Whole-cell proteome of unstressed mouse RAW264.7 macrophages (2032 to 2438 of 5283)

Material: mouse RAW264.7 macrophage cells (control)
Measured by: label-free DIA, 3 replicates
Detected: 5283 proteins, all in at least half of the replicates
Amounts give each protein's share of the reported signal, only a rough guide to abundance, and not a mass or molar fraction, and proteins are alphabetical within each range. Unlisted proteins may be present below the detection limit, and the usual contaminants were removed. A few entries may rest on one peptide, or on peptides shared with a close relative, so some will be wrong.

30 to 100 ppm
ATP-dependent translocase ABCB1 (Abcb1b)
ATP-binding cassette sub-family D member 3 (Abcd3)
Abl interactor 1 (Abi1)
Cytoplasmic aconitate hydratase (Aco1)
Long-chain-fatty-acid--CoA ligase 1 (Acsl1)
Fatty acid CoA ligase Acsl3 (Acsl3)
Beta-actin-like protein 2 (Actbl2)
Acireductone dioxygenase (Adi1)
ATPase family gene 2 protein homolog A (Afg2a)
Arf-GAP with GTPase, ANK repeat and PH domain-containing protein 3 (Agap3)
A-kinase anchor protein 9 (Akap9)
Aflatoxin B1 aldehyde reductase member 2 (Akr7a2)
Delta-aminolevulinic acid dehydratase (Alad)
Aldehyde dehydrogenase family 3 member A2 (Aldh3a2)
Dolichyl-phosphate beta-glucosyltransferase (Alg5)
Ankyrin repeat domain-containing protein 17 (Ankrd17)
AP-3 complex subunit mu-1 (Ap3m1)
AP-3 complex subunit sigma-1 (Ap3s1)
Acylamino-acid-releasing enzyme (Apeh)
Arf-GAP with Rho-GAP domain, ANK repeat and PH domain-containing protein 1 (Arap1)
Rho guanine nucleotide exchange factor 10-like protein (Arhgef10l)
Rho guanine nucleotide exchange factor 7 (Arhgef7)
ADP-ribosylation factor-like protein 11 (Arl11)
ADP-ribosylation factor-like protein 6-interacting protein 1 (Arl6ip1)
Histone chaperone ASF1B (Asf1b)
Argininosuccinate lyase (Asl)
ATPase family AAA domain-containing protein 2 (Atad2)
Ubiquitin-like-conjugating enzyme ATG3 (Atg3)
Ubiquitin-like modifier-activating enzyme ATG7 (Atg7)
Atlastin-3 (Atl3)
V-type proton ATPase subunit S1 (Atp6ap1)
Probable phospholipid-transporting ATPase IIB (Atp9b)
Beta-1,4 N-acetylgalactosaminyltransferase 1 (B4galnt1)
Beta-1,4-galactosyltransferase 1 (B4galt1)
BRISC and BRCA1-A complex member 2 (Babam2)
B-cell receptor-associated protein 31 (Bcap31)
Pre-mRNA-splicing factor SPF27 (Bcas2)
2-oxoisovalerate dehydrogenase subunit alpha, mitochondrial (Bckdha)
Bleomycin hydrolase (Blmh)
Serine hydrolase BPHL (Bphl)
3'(2'),5'-bisphosphate nucleotidase 1 (Bpnt1)
Ribosome biogenesis protein BRX1 homolog (Brix1)
Protein BUD31 homolog (Bud31)
E3 ubiquitin-protein ligase CBL (Cbl)
Chromobox protein homolog 5 (Cbx5)
CD180 antigen (Cd180)
CD2 antigen cytoplasmic tail-binding protein 2 (Cd2bp2)
Cell division cycle protein 16 homolog (Cdc16)
CUGBP Elav-like family member 1 (Celf1)
Centrosomal protein of 170 kDa (Cep170)
Chromatin assembly factor 1 subunit B (Chaf1b)
Cysteine and histidine-rich domain-containing protein 1 (Chordc1)
Calcineurin B homologous protein 1 (Chp1)
Chromatin target of PRMT1 protein (Chtop)
Probable cytosolic iron-sulfur protein assembly protein CIAO1 (Ciao1)
CLIP-associating protein 2 (Clasp2)
Methylosome subunit pICln (Clns1a)
CKLF-like MARVEL transmembrane domain-containing protein 7 (Cmtm7)
Protein canopy homolog 3 (Cnpy3)
Cytochrome c oxidase assembly factor 3 homolog, mitochondrial (Coa3)
Collectin-12 (Colec12)
COP9 signalosome complex subunit 2 (Cops2)
COP9 signalosome complex subunit 3 (Cops3)
Ubiquinone biosynthesis O-methyltransferase, mitochondrial (Coq3)
Ubiquinone biosynthesis protein COQ9, mitochondrial (Coq9)
Cleavage and polyadenylation specificity factor subunit 3 (Cpsf3)
Protein cereblon (Crbn)
Cysteine-rich protein 1 (Crip1)
Crk-like protein (Crkl)
Cytokine receptor-like factor 3 (Crlf3)
Crooked neck-like protein 1 (Crnkl1)
Casein kinase I isoform alpha (Csnk1a1)
Casein kinase II subunit alpha' (Csnk2a2)
Cleavage stimulation factor subunit 1 (Cstf1)
C-terminal-binding protein 2 (Ctbp2)
Cullin-1 (Cul1)
Cullin-2 (Cul2)
Cullin-3 (Cul3)
CXXC motif containing zinc binding protein (Czib)
Deoxycytidine kinase (Dck)
Dynactin subunit 4 (Dctn4)
Dynactin subunit 6 (Dctn6)
Probable ATP-dependent RNA helicase DDX20 (Ddx20)
ATP-dependent RNA helicase DDX24 (Ddx24)
Probable ATP-dependent RNA helicase DDX52 (Ddx52)
7-dehydrocholesterol reductase (Dhcr7)
Trans-1,2-dihydrobenzene-1,2-diol dehydrogenase (Dhdh)
Dehydrogenase/reductase SDR family member 7 (Dhrs7)
Dehydrogenase/reductase SDR family member 7B (Dhrs7b)
ATP-dependent RNA helicase DHX29 (Dhx29)
Dimethyladenosine transferase (Dimt1)
Dynein axonemal assembly factor 5 (Dnaaf5)
DnaJ homolog subfamily B member 1 (Dnajb1)
DnaJ homolog subfamily B member 6 (Dnajb6)
Dedicator of cytokinesis protein 10 (Dock10)
Dedicator of cytokinesis protein 8 (Dock8)
Diphthine methyl ester synthase (Dph5)
Dolichol-phosphate mannosyltransferase subunit 3 (Dpm3)
Zinc phosphodiesterase ELAC protein 2 (Elac2)
Endoplasmic reticulum membrane protein complex subunit 7 (Emc7)
ER membrane protein complex subunit 8 (Emc8)
Emerin (Emd)
Enolase-phosphatase E1 (Enoph1)
Alpha-endosulfine (Ensa)
Transcription and mRNA export factor ENY2 (Eny2)
Epidermal growth factor receptor substrate 15 (Eps15)
Epidermal growth factor receptor substrate 15-like 1 (Eps15l1)
Endoplasmic reticulum-Golgi intermediate compartment protein 1 (Ergic1)
Exosome complex component CSL4 (Exosc1)
Exosome complex component RRP46 (Exosc5)
Protein FAM162A (Fam162a)
Protein FAM50A (Fam50a)
Protein FAM98B (Fam98b)
F-BAR domain only protein 2 (Fcho2)
Adrenodoxin, mitochondrial (Fdx1)
Ferrochelatase, mitochondrial (Fech)
FYVE, RhoGEF and PH domain-containing protein 3 (Fgd3)
Pre-mRNA 3'-end-processing factor FIP1 (Fip1l1)
FK506-binding protein 15 (Fkbp15)
Peptidyl-prolyl cis-trans isomerase FKBP8 (Fkbp8)
Formin-binding protein 1 (Fnbp1)
Lysosomal alpha-glucosidase (Gaa)
Glutamate--cysteine ligase catalytic subunit (Gclc)
Rab GDP dissociation inhibitor alpha (Gdi1)
Geranylgeranyl pyrophosphate synthase (Ggps1)
ARF GTPase-activating protein GIT1 (Git1)
Alpha-galactosidase A (Gla)
Glycosylated lysosomal membrane protein (Glmp)
Glutaredoxin-1 (Glrx)
GMP reductase 1 (Gmpr)
Glucosamine-6-phosphate deaminase 2 (Gnpda2)
G-protein coupled receptor 179 (Gpr179)
Alanine aminotransferase 2 (Gpt2)
Protein C10 (Grcc10)
Glutathione synthetase (Gss)
Transcription initiation factor IIB (Gtf2b)
Histone H3.3C (H3-5/H3-3a)
Very-long-chain (3R)-3-hydroxyacyl-CoA dehydratase 3 (Hacd3)
Histone acetyltransferase type B catalytic subunit (Hat1)
Tyrosine-protein kinase HCK (Hck)
Histone deacetylase 2 (Hdac2)
Lymphocyte-specific helicase (Hells)
High mobility group protein HMGI-C (Hmga2)
High mobility group protein B3 (Hmgb3)
Non-histone chromosomal protein HMG-17 (Hmgn2)
Heterogeneous nuclear ribonucleoprotein L-like (Hnrnpll)
Heat shock factor-binding protein 1 (Hsbp1)
Heat shock 70 kDa protein 1-like (Hspa1l)
Huntingtin (Htt)
Putative hydroxypyruvate isomerase (Hyi)
Isoamyl acetate-hydrolyzing esterase 1 homolog (Iah1)
IgE-binding protein (Iap)
Interferon-induced 35 kDa protein homolog (Ifi35)
Interferon-induced protein 44 (Ifi44)
Inhibitor of nuclear factor kappa-B kinase subunit beta (Ikbkb)
Pro-interleukin-16 (Il16)
Integrin-linked kinase-associated serine/threonine phosphatase 2C (Ilkap)
U3 small nucleolar ribonucleoprotein protein IMP4 (Imp4)
Integrator complex subunit 1 (Ints1)
Probable E3 ubiquitin-protein ligase IRF2BPL (Irf2bpl)
Iron-sulfur cluster assembly 2 homolog, mitochondrial (Isca2)
IST1 homolog (Ist1)
Inositol 1,4,5-trisphosphate-gated calcium channel ITPR3 (Itpr3)
Intersectin-2 (Itsn2)
BTB/POZ domain-containing protein KCTD12 (Kctd12)
Kinesin-like protein KIF14 (Kif14)
Kinesin-like protein KIF2A (Kif2a)
Kinesin light chain 1 (Klc1)
Importin subunit alpha-1 (Kpna2)
Importin subunit alpha-3 (Kpna4)
Ragulator complex protein LAMTOR1 (Lamtor1)
Ragulator complex protein LAMTOR5 (Lamtor5)
La-related protein 4 (Larp4)
Galectin-3-binding protein (Lgals3bp)
Lysophosphatidylcholine acyltransferase 2 (Lpcat2)
Lysophospholipid acyltransferase 5 (Lpcat3)
Leucine-rich repeat flightless-interacting protein 2 (Lrrfip2)
Protein LSM14 homolog A (Lsm14a)
U6 snRNA-associated Sm-like protein LSm2 (Lsm2)
Luc7-like protein 3 (Luc7l3)
Lymphocyte antigen 6E (Ly6e)
ADP-ribose glycohydrolase MACROD1 (Macrod1)
m-AAA protease-interacting protein 1, mitochondrial (Maip1)
Epididymis-specific alpha-mannosidase (Man2b2)
Amine oxidase [flavin-containing] A (Maoa)
Mitogen-activated protein kinase kinase kinase 20 (Map3k20)
Mitochondrial antiviral-signaling protein (Mavs)
Protein max (Max)
RNA N(6)-adenosine-methyltransferase METTL16 (Mettl16)
Major facilitator superfamily domain-containing protein 10 (Mfsd10)
MICOS complex subunit MIC13 (Micos13)
Adenylyltransferase and sulfurtransferase MOCS3 (Mocs3)
Mannose-P-dolichol utilization defect 1 protein (Mpdu1)
3-mercaptopyruvate sulfurtransferase (Mpst)
Large ribosomal subunit protein uL15m (Mrpl15)
Large ribosomal subunit protein uL18m (Mrpl18)
Large ribosomal subunit protein uL2m (Mrpl2)
Large ribosomal subunit protein uL23m (Mrpl23)
Large ribosomal subunit protein mL38 (Mrpl38)
Large ribosomal subunit protein mL43 (Mrpl43)
Large ribosomal subunit protein mL53 (Mrpl53)
Large ribosomal subunit protein mL62 (Mrpl58)
Small ribosomal subunit protein uS17m (Mrps17)
Small ribosomal subunit protein mS33 (Mrps33)
Small ribosomal subunit protein uS7m (Mrps7)
Small ribosomal subunit protein uS9m (Mrps9)
Myeloid-associated differentiation marker (Myadm)
c-Myc-binding protein (Mycbp)
Unconventional myosin-Ie (Myo1e)
Unconventional myosin-If (Myo1f)
Unconventional myosin-Va (Myo5a)
Unconventional myosin-VIIb (Myo7b)
N-alpha-acetyltransferase 10 (Naa10)
Condensin complex subunit 2 (Ncaph)
Neutral cholesterol ester hydrolase 1 (Nceh1)
Nicastrin (Ncstn)
NADH dehydrogenase [ubiquinone] 1 alpha subcomplex subunit 12 (Ndufa12)
NADH dehydrogenase [ubiquinone] 1 alpha subcomplex subunit 5 (Ndufa5)
NADH dehydrogenase [ubiquinone] 1 alpha subcomplex subunit 6 (Ndufa6)
NADH dehydrogenase [ubiquinone] 1 alpha subcomplex subunit 7 (Ndufa7)
NADH dehydrogenase [ubiquinone] 1 alpha subcomplex subunit 8 (Ndufa8)
NADH dehydrogenase [ubiquinone] 1 beta subcomplex subunit 3 (Ndufb3)
NADH dehydrogenase [ubiquinone] 1 beta subcomplex subunit 5, mitochondrial (Ndufb5)
NADH dehydrogenase [ubiquinone] 1 beta subcomplex subunit 7 (Ndufb7)
NADH dehydrogenase [ubiquinone] 1 beta subcomplex subunit 8, mitochondrial (Ndufb8)
NADH dehydrogenase [ubiquinone] 1 subunit C2 (Ndufc2)
NADH dehydrogenase [ubiquinone] iron-sulfur protein 7, mitochondrial (Ndufs7)
Serine/threonine-protein kinase Nek9 (Nek9)
Neudesin (Nenf)
Nuclear transcription factor Y subunit beta (Nfyb)
Neurolysin, mitochondrial (Nln)
N-myc-interactor (Nmi)
Nucleolar protein 10 (Nol10)
Nucleolar protein 11 (Nol11)
Polynucleotide 5'-hydroxyl-kinase NOL9 (Nol9)
Nitric oxide synthase-interacting protein (Nosip)
Nuclear protein localization protein 4 homolog (Nploc4)
Nurim (Nrm)
Neuropilin-2 (Nrp2)
N-terminal Xaa-Pro-Lys N-methyltransferase 1 (Ntmt1)
NudC domain-containing protein 3 (Nudcd3)
Nuclear pore complex protein Nup107 (Nup107)
Nuclear pore complex protein Nup153 (Nup153)
Nucleoporin NUP188 (Nup188)
Nuclear valosin-containing protein-like (Nvl)
Nuclear RNA export factor 1 (Nxf1)
OCIA domain-containing protein 1 (Ociad1)
Origin recognition complex subunit 3 (Orc3)
Deubiquitinase OTUD6B (Otud6b)
Inactive ubiquitin thioesterase OTULINL (Otulinl)
Esterase OVCA2 (Ovca2)
Serine/threonine-protein kinase PAK 1 (Pak1)
Poly(A) polymerase alpha (Papola)
Beta-parvin (Parvb)
Gamma-parvin (Parvg)
Pterin-4-alpha-carbinolamine dehydratase 2 (Pcbd2)
Choline-phosphate cytidylyltransferase A (Pcyt1a)
Ethanolamine-phosphate cytidylyltransferase (Pcyt2)
cGMP-dependent 3',5'-cyclic phosphodiesterase (Pde2a)
[Pyruvate dehydrogenase (acetyl-transferring)] kinase isozyme 3, mitochondrial (Pdk3)
PDZ and LIM domain protein 5 (Pdlim5)
Peroxisomal biogenesis factor 19 (Pex19)
Phosphopentomutase (Pgm2)
CDP-diacylglycerol--glycerol-3-phosphate 3-phosphatidyltransferase, mitochondrial (Pgs1)
Phosphoinositide 3-kinase adapter protein 1 (Pik3ap1)
Phosphoinositide 3-kinase regulatory subunit 4 (Pik3r4)
Peptidyl-prolyl cis-trans isomerase NIMA-interacting 4 (Pin4)
Phosphatidylinositol 5-phosphate 4-kinase type-2 alpha (Pip4k2a)
Presequence protease, mitochondrial (Pitrm1)
5'-3' exonuclease PLD3 (Pld3)
Pleckstrin homology domain-containing family A member 2 (Plekha2)
Perilipin-3 (Plin3)
Plexin-B3 (Plxnb3)
RNA-binding protein PNO1 (Pno1)
DNA polymerase alpha catalytic subunit (Pola1)
DNA polymerase delta subunit 2 (Pold2)
Polymerase delta-interacting protein 2 (Poldip2)
Polymerase delta-interacting protein 3 (Poldip3)
DNA-directed RNA polymerase I subunit RPA34 (Polr1g)
DNA-directed RNA polymerases I, II, and III subunit RPABC2 (Polr2f)
DNA-directed RNA polymerases I, II, and III subunit RPABC5 (Polr2l)
Inorganic pyrophosphatase 2, mitochondrial (Ppa2)
Protein phosphatase inhibitor 2 (Ppp1r2)
Serine/threonine-protein phosphatase 6 regulatory subunit 1 (Ppp6r1)
Serine/threonine-protein phosphatase 6 regulatory subunit 3 (Ppp6r3)
Palmitoyl-protein thioesterase 1 (Ppt1)
Pre-mRNA-splicing factor 38B (Prpf38b)
Phosphoribosyl pyrophosphate synthase-associated protein 2 (Prpsap2)
Exopolyphosphatase PRUNE1 (Prune1)
Proteasome assembly chaperone 3 (Psmg3)
N-acetyltaurine hydrolase (Pter)
Tyrosine-protein phosphatase non-receptor type 2 (Ptpn2)
Pseudouridylate synthase 7 homolog (Pus7)
Uncharacterized protein C11orf98 homolog (Q9D937)
Queuosine 5'-phosphate N-glycosylase/hydrolase (QNG1)
Queuine tRNA-ribosyltransferase catalytic subunit 1 (Qtrt1)
Ras-related protein Rab-5B (Rab5b)
Rab GTPase-activating protein 1 (Rabgap1)
Double-strand-break repair protein rad21 homolog (Rad21)
mRNA export factor (Rae1)
Ras-related protein Ral-B (Ralb)
RNA guanine-N7 methyltransferase activating subunit (Ramac)
RNA-binding protein 10 (Rbm10)
RNA-binding protein 12 (Rbm12)
RNA-binding protein 42 (Rbm42)
RNA-binding protein 7 (Rbm7)
Protein RER1 (Rer1)
Replication factor C subunit 1 (Rfc1)
Replication factor C subunit 3 (Rfc3)
E3 ubiquitin-protein ligase RNF125 (Rnf125)
E3 ubiquitin-protein ligase RING2 (Rnf2)
Ribose-5-phosphate isomerase (Rpia)
Regulation of nuclear pre-mRNA domain-containing protein 1B (Rprd1b)
Ras-related GTP-binding protein A (Rraga)
Ribosomal RNA processing protein 1 homolog B (Rrp1b)
RNA 3'-terminal phosphate cyclase (RtcA)
RNA polymerase-associated protein RTF1 homolog (Rtf1)
RWD domain-containing protein 1 (Rwdd1)
Secretory carrier-associated membrane protein 1 (Scamp1)
Sec1 family domain-containing protein 1 (Scfd1)
Translocation protein SEC62 (Sec62)
Selenide, water dikinase 2 (Sephs2)
SH3 domain-binding protein 1 (Sh3bp1)
Endophilin-A2 (Sh3gl1)
Endophilin-B1 (Sh3glb1)
SHC-transforming protein 1 (Shc1)
Serine/threonine-protein kinase SIK3 (Sik3)
Tyrosine-protein phosphatase non-receptor type substrate 1 (Sirpa)
Adenosine 3'-phospho 5'-phosphosulfate transporter 1 (Slc35b2)
Choline transporter-like protein 1 (Slc44a1)
Sodium- and chloride-dependent taurine transporter (Slc6a6)
High affinity cationic amino acid transporter 1 (Slc7a1)
Ribosome biogenesis protein SLX9 homolog (Slx9)
Mothers against decapentaplegic homolog 2 (Smad2)
Stromal membrane-associated protein 2 (Smap2)
SWI/SNF complex subunit SMARCC2 (Smarcc2)
SWI/SNF-related matrix-associated actin-dependent regulator of chromatin subfamily D member 2 (Smarcd2)
Structural maintenance of chromosomes flexible hinge domain-containing protein 1 (Smchd1)
Sphingomyelin phosphodiesterase 4 (Smpd4)
Protein-lysine N-trimethyltransferase SMYD5 (Smyd5)
Synaptosomal-associated protein 23 (Snap23)
Sorbitol dehydrogenase (Sord)
Sperm-associated antigen 7 (Spag7)
Spectrin beta chain, non-erythrocytic 1 (Sptbn1)
Splicing regulatory glutamine/lysine-rich protein 1 (Srek1)
Signal recognition particle 9 kDa protein (Srp9)
Protein SSXT (Ss18)
Serine/threonine-protein kinase 10 (Stk10)
Serine/threonine-protein kinase 24 (Stk24)
Serine/threonine-protein kinase 4 (Stk4)
Spermatid perinuclear RNA-binding protein (Strbp)
Syntaxin-12 (Stx12)
Transcription elongation factor SPT4-A (Supt4h1a/Supt4h1b)
Nesprin-3 (Syne3)
Synaptojanin-2-binding protein (Synj2bp)
Translational activator of cytochrome c oxidase 1 (Taco1)
Serine/threonine-protein kinase TAO1 (Taok1)
Transducin beta-like protein 3 (Tbl3)
FAST kinase domain-containing protein 4 (Tbrg4)
Transcription factor A, mitochondrial (Tfam)
Transcription factor E3 (Tfe3)
THO complex subunit 1 (Thoc1)
THO complex subunit 6 homolog (Thoc6)
Mitochondrial import inner membrane translocase subunit Tim22 (Timm22)
TIP41-like protein (Tiprl)
Transmembrane emp24 domain-containing protein 4 (Tmed4)
Voltage-gated monoatomic cation channel TMEM109 (Tmem109)
Transmembrane protein 214 (Tmem214)
Transmembrane protein 70, mitochondrial (Tmem70)
Thioredoxin-related transmembrane protein 2 (Tmx2)
Transportin-3 (Tnpo3)
TOM1-like protein 1 (Tom1l1)
Transformer-2 protein homolog alpha (Tra2a)
E3 ubiquitin-protein ligase TRIP12 (Trip12)
tRNA (guanine(26)-N(2))-dimethyltransferase (Trmt1)
Pre-rRNA-processing protein TSR2 homolog (Tsr2)
(E3-independent) E2 ubiquitin-conjugating enzyme UBE2O (Ube2o)
Ubiquitin-conjugating enzyme E2 Q1 (Ube2q1)
E3 UFM1-protein ligase 1 (Ufl1)
Protein unc-119 homolog B (Unc119b)
Uracil phosphoribosyltransferase homolog (Uprt)
Cytochrome b-c1 complex subunit 9 (Uqcr10)
Ubiquitin carboxyl-terminal hydrolase 15 (Usp15)
Ubiquitin carboxyl-terminal hydrolase 47 (Usp47)
Ubiquitin carboxyl-terminal hydrolase 8 (Usp8)
U3 small nucleolar RNA-associated protein 4 homolog (Utp4)
Vesicle-associated membrane protein 4 (Vamp4)
Vasorin (Vasn)
Prefoldin subunit 3 (Vbp1)
Vacuolar ATPase assembly protein VMA12 (Vma12)
Vacuolar protein sorting-associated protein 11 homolog (Vps11)
Vacuolar protein sorting-associated protein 16 homolog (Vps16)
Vacuolar protein sorting-associated protein 18 homolog (Vps18)
Wings apart-like protein homolog (Wapl)
WASH complex subunit 5 (Washc5)
WW domain-binding protein 2 (Wbp2)
WD repeat-containing protein 26 (Wdr26)
WD repeat-containing protein 70 (Wdr70)
Serine/threonine-protein kinase WNK1 (Wnk1)
Exportin-5 (Xpo5)
Exportin-7 (Xpo7)
Tyrosine--tRNA ligase, mitochondrial (Yars2)
Protein YIF1B (Yif1b)
Synaptobrevin homolog YKT6 (Ykt6)
YTH domain-containing family protein 2 (Ythdf2)
Zinc finger RNA-binding protein (Zfr)
Protein ZNRD2 (Znrd2)